== hyperLOPIT spatial proteome map of mouse E14TG2a embryonic stem cells (1 to 270 of 2708) ==

This map places proteins of self-renewing mouse E14TG2a embryonic stem cells into subcellular niches. Organelles from detergent-free lysates were spread by equilibrium density-gradient centrifugation, and cytosolic and chromatin-enriched fractions were added. Chosen fractions were quantified with tandem mass tags and SPS-MS3 acquisition. Proteins were then classified by how closely their fraction profiles match those of marker proteins for each compartment.

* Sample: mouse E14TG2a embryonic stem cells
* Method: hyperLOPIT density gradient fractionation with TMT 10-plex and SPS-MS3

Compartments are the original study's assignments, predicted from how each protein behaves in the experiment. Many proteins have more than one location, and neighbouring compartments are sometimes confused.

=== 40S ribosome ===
* Ankrd17 (Ankyrin repeat domain-containing protein 17) [Q99NH0]
* Atxn2 (Ataxin-2) [O70305]
* Ddx1 (ATP-dependent RNA helicase DDX1) [Q91VR5]
* Ddx20 (Probable ATP-dependent RNA helicase DDX20) [Q9JJY4]
* Eif2a (Eukaryotic translation initiation factor 2A) [Q8BJW6]
* Eif2d (Eukaryotic translation initiation factor 2D) [Q61211]
* Eif4g1 (Eukaryotic translation initiation factor 4 gamma 1) [Q6NZJ6]
* Eif4g2 (Eukaryotic translation initiation factor 4 gamma 2) [Q62448]
* Fau (Ubiquitin-like FUBI-ribosomal protein eS30 fusion protein) [P62862]
* Focad (Focadhesin) [A2AKG8]
* Gemin5 (Gem-associated protein 5) [Q8BX17]
* Larp1 (La-related protein 1) [Q6ZQ58]
* Lsm12 (Protein LSM12) [Q9D0R8]
* Naca (Nascent polypeptide-associated complex subunit alpha) [Q60817]
* Pabpc1 (Polyadenylate-binding protein 1) [P29341]
* Purb (Transcriptional regulator protein Pur-beta) [O35295]  annotated in UniProt as nucleus
* Rack1 (Small ribosomal subunit protein RACK1) [P68040]
* Rnf213 (E3 ubiquitin-protein ligase RNF213) [E9Q555]
* Rps10 (Small ribosomal subunit protein eS10) [P63325]
* Rps11 (Small ribosomal subunit protein uS17) [P62281]
* Rps12 (Small ribosomal subunit protein eS12) [P63323]  annotated in UniProt as nucleus and nucleolus
* Rps13 (Small ribosomal subunit protein uS15) [P62301]
* Rps14 (Small ribosomal subunit protein uS11) [P62264]
* Rps15 (Small ribosomal subunit protein uS19) [P62843]
* Rps15a (Small ribosomal subunit protein uS8) [P62245]
* Rps16 (Small ribosomal subunit protein uS9) [P14131]
* Rps17 (Small ribosomal subunit protein eS17) [P63276]
* Rps18 (Small ribosomal subunit protein uS13) [P62270]
* Rps19 (Small ribosomal subunit protein eS19) [Q9CZX8]
* Rps2 (Small ribosomal subunit protein uS5) [P25444]
* Rps20 (Small ribosomal subunit protein uS10) [P60867]
* Rps21 (Small ribosomal subunit protein eS21) [Q9CQR2]
* Rps23 (Small ribosomal subunit protein uS12) [P62267]
* Rps24 (Small ribosomal subunit protein eS24) [P62849]
* Rps25 (Small ribosomal subunit protein eS25) [P62852]
* Rps26 (Small ribosomal subunit protein eS26) [P62855]
* Rps27a (Ubiquitin-ribosomal protein eS31 fusion protein) [P62983]
* Rps28 (Small ribosomal subunit protein eS28) [P62858]
* Rps29 (Small ribosomal subunit protein uS14) [P62274]
* Rps3 (Small ribosomal subunit protein uS3) [P62908]
* Rps3a (Small ribosomal subunit protein eS1) [P97351]
* Rps4x (Small ribosomal subunit protein eS4) [P62702]
* Rps5 (Small ribosomal subunit protein uS7) [P97461]
* Rps6 (Small ribosomal subunit protein eS6) [P62754]
* Rps7 (Small ribosomal subunit protein eS7) [P62082]
* Rps8 (Small ribosomal subunit protein eS8) [P62242]
* Rps9 (Small ribosomal subunit protein uS4) [Q6ZWN5]
* Rpsa (Small ribosomal subunit protein uS2) [P14206]

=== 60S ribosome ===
* Ddx6 (Probable ATP-dependent RNA helicase DDX6) [P54823]
* Dnaja2 (DnaJ homolog subfamily A member 2) [Q9QYJ0]  annotated in UniProt as membrane
* Dpp9 (Dipeptidyl peptidase 9) [Q8BVG4]
* Drg1 (Developmentally-regulated GTP-binding protein 1) [P32233]
* Dtd2 (D-aminoacyl-tRNA deacylase 2) [Q8BHA3]
* Fam98a (Protein FAM98A) [Q3TJZ6]
* Fkbp3 (Peptidyl-prolyl cis-trans isomerase FKBP3) [Q62446]  annotated in UniProt as nucleus
* Igf2bp1 (Insulin-like growth factor 2 mRNA-binding protein 1) [O88477]
* Igf2bp2 (Insulin-like growth factor 2 mRNA-binding protein 2) [Q5SF07]
* Mthfd1 (C-1-tetrahydrofolate synthase, cytoplasmic) [Q922D8]
* Naa20 (N-alpha-acetyltransferase 20) [P61600]
* Naa38 (N-alpha-acetyltransferase 38, NatC auxiliary subunit) [Q9D2U5]
* Pa2g4 (Proliferation-associated protein 2G4) [P50580]
* Pelo (Protein pelota homolog) [Q80X73]
* Rpl10 (Large ribosomal subunit protein uL16) [Q6ZWV3]
* Rpl10a (Large ribosomal subunit protein uL1) [P53026]
* Rpl11 (Large ribosomal subunit protein uL5) [Q9CXW4]
* Rpl12 (Large ribosomal subunit protein uL11) [P35979]
* Rpl13 (Large ribosomal subunit protein eL13) [P47963]
* Rpl13a (Large ribosomal subunit protein uL13) [P19253]
* Rpl14 (Large ribosomal subunit protein eL14) [Q9CR57]
* Rpl15 (Large ribosomal subunit protein eL15) [Q9CZM2]
* Rpl17 (Large ribosomal subunit protein uL22) [Q9CPR4]
* Rpl18 (Large ribosomal subunit protein eL18) [P35980]
* Rpl18a (Large ribosomal subunit protein eL20) [P62717]
* Rpl19 (Large ribosomal subunit protein eL19) [P84099]
* Rpl21 (Large ribosomal subunit protein eL21) [O09167]
* Rpl22 (Large ribosomal subunit protein eL22) [P67984]
* Rpl22l1 (Ribosomal protein eL22-like 1) [Q9D7S7]
* Rpl23 (Large ribosomal subunit protein uL14) [P62830]
* Rpl23a (Large ribosomal subunit protein uL23) [P62751]
* Rpl24 (Large ribosomal subunit protein eL24) [Q8BP67]
* Rpl26 (Large ribosomal subunit protein uL24) [P61255]
* Rpl27 (Large ribosomal subunit protein eL27) [P61358]
* Rpl27a (Large ribosomal subunit protein uL15) [P14115]
* Rpl28 (Large ribosomal subunit protein eL28) [P41105]
* Rpl29 (Large ribosomal subunit protein eL29) [P47915]
* Rpl3 (Large ribosomal subunit protein uL3) [P27659]
* Rpl30 (Large ribosomal subunit protein eL30) [P62889]
* Rpl31 (Large ribosomal subunit protein eL31) [P62900]
* Rpl32 (Large ribosomal subunit protein eL32) [P62911]
* Rpl34 (Large ribosomal subunit protein eL34) [Q9D1R9]
* Rpl35 (Large ribosomal subunit protein uL29) [Q6ZWV7]
* Rpl35a (Large ribosomal subunit protein eL33) [O55142]
* Rpl36 (Large ribosomal subunit protein eL36) [P47964]
* Rpl36a (Large ribosomal subunit protein eL42) [P83882]
* Rpl37 (Large ribosomal subunit protein eL37) [Q9D823]
* Rpl37a (Large ribosomal subunit protein eL43) [P61514]
* Rpl38 (Large ribosomal subunit protein eL38) [Q9JJI8]
* Rpl4 (Large ribosomal subunit protein uL4) [Q9D8E6]
* Rpl5 (Large ribosomal subunit protein uL18) [P47962]
* Rpl6 (Large ribosomal subunit protein eL6) [P47911]
* Rpl7 (Large ribosomal subunit protein uL30) [P14148]
* Rpl7a (Large ribosomal subunit protein eL8) [P12970]
* Rpl8 (Large ribosomal subunit protein uL2) [P62918]
* Rpl9 (Large ribosomal subunit protein uL6) [P51410]
* Rplp0 (Large ribosomal subunit protein uL10) [P14869]
* Rplp1 (Large ribosomal subunit protein P1) [P47955]
* Rplp2 (Large ribosomal subunit protein P2) [P99027]
* Sbds (Ribosome maturation protein SBDS) [P70122]
* Top3b (DNA topoisomerase 3-beta-1) [Q9Z321]
* Zc3h15 (Zinc finger CCCH domain-containing protein 15) [Q3TIV5]

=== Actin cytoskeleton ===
* Abr (Active breakpoint cluster region-related protein) [Q5SSL4]  annotated in UniProt as cell projection and dendritic spine
* Actbl2 (Beta-actin-like protein 2) [Q8BFZ3]
* Actg2 (Actin, gamma-enteric smooth muscle) [P63268]
* Actn1 (Alpha-actinin-1) [Q7TPR4]
* Actn4 (Alpha-actinin-4) [P57780]
* Agap1 (Arf-GAP with GTPase, ANK repeat and PH domain-containing protein 1) [Q8BXK8]
* Ak1 (Adenylate kinase isoenzyme 1) [Q9R0Y5]
* Anxa2 (Annexin A2) [P07356]  annotated in UniProt as secreted and extracellular space
* Araf (Serine/threonine-protein kinase A-Raf) [P04627]
* Cab39 (Calcium-binding protein 39) [Q06138]
* Cdc42 (Cell division control protein 42 homolog) [P60766]
* Cdc42bpb (Serine/threonine-protein kinase MRCK beta) [Q7TT50]
* Cfl1 (Cofilin-1) [P18760]
* Cfl2 (Cofilin-2) [P45591]
* Chmp3 (Charged multivesicular body protein 3) [Q9CQ10]
* Coro1b (Coronin-1B) [Q9WUM3]
* Cul5 (Cullin-5) [Q9D5V5]  annotated in UniProt as nucleus
* Ddah1 (N(G),N(G)-dimethylarginine dimethylaminohydrolase 1) [Q9CWS0]
* Dvl2 (Segment polarity protein dishevelled homolog DVL-2) [Q60838]
* Fscn1 (Fascin) [Q61553]
* Grb2 (Growth factor receptor-bound protein 2) [Q60631]
* Kank3 (KN motif and ankyrin repeat domain-containing protein 3) [Q9Z1P7]
* Lpp (Lipoma-preferred partner homolog) [Q8BFW7]
* Marcks (Myristoylated alanine-rich C-kinase substrate) [P26645]
* Myo9b (Unconventional myosin-IXb) [Q9QY06]
* Pdcd10 (Programmed cell death protein 10) [Q8VE70]
* Pdlim1 (PDZ and LIM domain protein 1) [O70400]
* Phactr4 (Phosphatase and actin regulator 4) [Q501J7]
* Pip4k2b (Phosphatidylinositol 5-phosphate 4-kinase type-2 beta) [Q80XI4]
* Plekhf2 (Pleckstrin homology domain-containing family F member 2) [Q91WB4]  annotated in UniProt as early endosome membrane and endoplasmic reticulum
* Pls1 (Plastin-1) [Q3V0K9]
* Pls3 (Plastin-3) [Q99K51]
* Prkaa1 (5'-AMP-activated protein kinase catalytic subunit alpha-1) [Q5EG47]
* Prkag1 (5'-AMP-activated protein kinase subunit gamma-1) [O54950]
* Rheb (GTP-binding protein Rheb) [Q921J2]
* Rsu1 (Ras suppressor protein 1) [Q01730]
* Stk24 (Serine/threonine-protein kinase 24) [Q99KH8]
* Tanc1 (Protein TANC1) [Q0VGY8]  annotated in UniProt as postsynaptic density
* Tax1bp1 (Tax1-binding protein 1 homolog) [Q3UKC1]
* Tln1 (Talin-1) [P26039]
* Tpm1 (Tropomyosin alpha-1 chain) [P58771]
* Tpm3 (Tropomyosin alpha-3 chain) [P21107]
* Tpm4 (Tropomyosin alpha-4 chain) [Q6IRU2]
* Ubxn6 (UBX domain-containing protein 6) [Q99PL6]
* Vasp (Vasodilator-stimulated phosphoprotein) [P70460]
* Wdr1 (WD repeat-containing protein 1) [O88342]

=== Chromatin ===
* Actr5 (Actin-related protein 5) [Q80US4]
* Actr8 (Actin-related protein 8) [Q8R2S9]
* Adnp (Activity-dependent neuroprotector homeobox protein) [Q9Z103]
* Adnp2 (Activity-dependent neuroprotector homeobox protein 2) [Q8CHC8]
* Aff4 (AF4/FMR2 family member 4) [Q9ESC8]
* Ahctf1 (Protein ELYS) [Q8CJF7]
* Ahdc1 (Transcription factor Gibbin) [Q6PAL7]
* Apex1 (DNA repair nuclease/redox regulator APEX1) [P28352]
* Arid1a (AT-rich interactive domain-containing protein 1A) [A2BH40]
* Arid3b (AT-rich interactive domain-containing protein 3B) [Q9Z1N7]
* Arid5b (AT-rich interactive domain-containing protein 5B) [Q8BM75]
* Atad2 (ATPase family AAA domain-containing protein 2) [Q8CDM1]
* Atad5 (ATPase family AAA domain-containing protein 5) [Q4QY64]
* Atf1 (Cyclic AMP-dependent transcription factor ATF-1) [P81269]
* Atf2 (Cyclic AMP-dependent transcription factor ATF-2) [P16951]
* Atf7ip (Activating transcription factor 7-interacting protein 1) [Q7TT18]
* Atm (Serine-protein kinase ATM) [Q62388]
* Atrx (Transcriptional regulator ATRX) [Q61687]
* Aurkb (Aurora kinase B) [O70126]
* Baz1a (Bromodomain adjacent to zinc finger domain protein 1A) [O88379]
* Baz1b (Tyrosine-protein kinase BAZ1B) [Q9Z277]
* Baz2a (Bromodomain adjacent to zinc finger domain protein 2A) [Q91YE5]
* Bcl7b (B-cell CLL/lymphoma 7 protein family member B) [Q921K9]
* Bend3 (BEN domain-containing protein 3) [Q6PAL0]
* Bicral (BRD4-interacting chromatin-remodeling complex-associated protein-like) [Q8CHH5]
* Brca1 (Breast cancer type 1 susceptibility protein homolog) [P48754]
* Brd2 (Bromodomain-containing protein 2) [Q7JJ13]
* Brd3 (Bromodomain-containing protein 3) [Q8K2F0]
* Brd4 (Bromodomain-containing protein 4) [Q9ESU6]
* Brd7 (Bromodomain-containing protein 7) [O88665]
* Brd8 (Bromodomain-containing protein 8) [Q8R3B7]
* Cbx5 (Chromobox protein homolog 5) [Q61686]
* Cdca5 (Sororin) [Q9CPY3]
* Cdca8 (Borealin) [Q8BHX3]
* Cdk2ap1 (Cyclin-dependent kinase 2-associated protein 1) [O35207]
* Cenpc (Centromere protein C) [P49452]
* Cenpv (Centromere protein V) [Q9CXS4]
* Cggbp1 (CGG triplet repeat-binding protein 1) [Q8BHG9]
* Chaf1a (Chromatin assembly factor 1 subunit A) [Q9QWF0]
* Chaf1b (Chromatin assembly factor 1 subunit B) [Q9D0N7]
* Chd1 (Chromodomain-helicase-DNA-binding protein 1) [P40201]
* Chd1l (Chromodomain-helicase-DNA-binding protein 1-like) [Q9CXF7]
* Chd4 (Chromodomain-helicase-DNA-binding protein 4) [Q6PDQ2]
* Chd7 (Chromodomain-helicase-DNA-binding protein 7) [A2AJK6]
* Chd8 (Chromodomain-helicase-DNA-binding protein 8) [Q09XV5]
* Ckap2 (Cytoskeleton-associated protein 2) [Q3V1H1]  annotated in UniProt as cytoplasm and cytoskeleton
* Cmas (N-acylneuraminate cytidylyltransferase) [Q99KK2]
* Ctcf (Transcriptional repressor CTCF) [Q61164]
* Ctdspl2 (CTD small phosphatase-like protein 2) [Q8BG15]
* Cxxc1 (CXXC-type zinc finger protein 1) [Q9CWW7]
* Dek (Protein DEK) [Q7TNV0]
* Dmap1 (DNA methyltransferase 1-associated protein 1) [Q9JI44]
* Dnmt1 (DNA (cytosine-5)-methyltransferase 1) [P13864]
* Dnmt3a (DNA (cytosine-5)-methyltransferase 3A) [O88508]
* Dnmt3b (DNA (cytosine-5)-methyltransferase 3B) [O88509]
* Dnttip1 (Deoxynucleotidyltransferase terminal-interacting protein 1) [Q99LB0]
* Dpf2 (Zinc finger protein ubi-d4) [Q61103]
* Dppa2 (Developmental pluripotency-associated protein 2) [Q9CWH0]
* Dppa4 (Developmental pluripotency-associated protein 4) [Q8CCG4]
* Dr1 (Protein Dr1) [Q91WV0]
* Eed (Polycomb protein EED) [Q921E6]
* Ehmt2 (Histone-lysine N-methyltransferase EHMT2) [Q9Z148]
* Elf2 (ETS-related transcription factor Elf-2) [Q9JHC9]
* Ep400 (E1A-binding protein p400) [Q8CHI8]
* Esrrb (Steroid hormone receptor ERR2) [Q61539]
* Ezh2 (Histone-lysine N-methyltransferase EZH2) [Q61188]
* Fancd2 (Fanconi anemia group D2 protein homolog) [Q80V62]
* Fanci (Fanconi anemia group I protein homolog) [Q8K368]
* Gabpa (GA-binding protein alpha chain) [Q00422]
* Gatad2a (Transcriptional repressor p66 alpha) [Q8CHY6]
* Gatad2b (Transcriptional repressor p66-beta) [Q8VHR5]
* Glyr1 (Cytokine-like nuclear factor N-PAC) [Q922P9]
* Gtf2i (General transcription factor II-I) [Q9ESZ8]
* Gtf3c1 (General transcription factor 3C polypeptide 1) [Q8K284]
* Gtf3c2 (General transcription factor 3C polypeptide 2) [Q8BL74]
* Gtf3c4 (General transcription factor 3C polypeptide 4) [Q8BMQ2]
* Gzf1 (GDNF-inducible zinc finger protein 1) [Q4VBD9]
* H1-0 (Histone H1.0) [P10922]
* H1-1 (Histone H1.1) [P43275]
* H1-2 (Histone H1.2) [P15864]
* H1-3 (Histone H1.3) [P43277]
* H1-4 (Histone H1.4) [P43274]
* H1-5 (Histone H1.5) [P43276]
* H1-6 (Histone H1t) [Q07133]
* H2ac12 (Histone H2A type 1-H) [Q8CGP6]
* H2ac21 (Histone H2A type 2-B) [Q64522]
* H2ax (Histone H2AX) [P27661]
* H2az1 (Histone H2A.Z) [P0C0S6]
* H2bc14 (Histone H2B type 1-M) [P10854]
* H2bc26 (Histone H2B type 3-B) [Q8CGP0]
* H3-5 (Histone H3.3C) [P02301]
* H3c2 (Histone H3.2) [P84228]
* H4c1 (Histone H4) [P62806]
* Hdac1 (Histone deacetylase 1) [O09106]
* Hdac2 (Histone deacetylase 2) [P70288]
* Hira (Protein HIRA) [Q61666]
* Hltf (Helicase-like transcription factor) [Q6PCN7]
* Hmga1 (High mobility group protein HMG-I/HMG-Y) [P17095]
* Hmga2 (High mobility group protein HMGI-C) [P52927]
* Hmgb1 (High mobility group protein B1) [P63158]
* Hmgb2 (High mobility group protein B2) [P30681]
* Hmgb3 (High mobility group protein B3) [O54879]
* Hmgn1 (Non-histone chromosomal protein HMG-14) [P18608]
* Hmgn2 (Non-histone chromosomal protein HMG-17) [P09602]
* Hp1bp3 (Heterochromatin protein 1-binding protein 3) [Q3TEA8]
* Hpf1 (Histone PARylation factor 1) [Q8CFE2]
* Incenp (Inner centromere protein) [Q9WU62]
* Ing4 (Inhibitor of growth protein 4) [Q8C0D7]
* Ino80 (Chromatin-remodeling ATPase INO80) [Q6ZPV2]
* Ino80d (INO80 complex subunit D) [Q66JY2]
* Jade1 (Protein Jade-1) [Q6ZPI0]
* Jarid2 (Protein Jumonji) [Q62315]
* Kansl3 (KAT8 regulatory NSL complex subunit 3) [A2RSY1]
* Kat7 (Histone acetyltransferase KAT7) [Q5SVQ0]

The pluripotency transcription factor Sox2 is assigned to chromatin alongside Polycomb and chromatin-remodelling proteins. ER-resident glycosylation and folding machinery such as Stt3a, Hyou1 and malectin falls in the endoplasmic reticulum/Golgi class. Assignment to a class reflects co-fractionation, so RNA-binding proteins such as Ddx6 and Igf2bp1 appear with ribosomal subunits.